== LDBPK_250950 (SLBP_RNA_bind domain-containing protein), Leishmania donovani ==

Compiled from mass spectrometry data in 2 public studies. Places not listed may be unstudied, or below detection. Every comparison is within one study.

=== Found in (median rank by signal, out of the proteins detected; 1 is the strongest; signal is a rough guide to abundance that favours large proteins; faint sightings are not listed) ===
• cultured cells — no. 3600 of 5600 (1 study)

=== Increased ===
• 24 h putrescine starvation vs putrescine-supplemented 0 h, in Leishmania donovani ornithine decarboxylase deletion (del-odc) promastigotes: 1.4x (n=3)
• 48 h putrescine starvation vs putrescine-supplemented 0 h, in Leishmania donovani ornithine decarboxylase deletion (del-odc) promastigotes: 1.3x (n=3)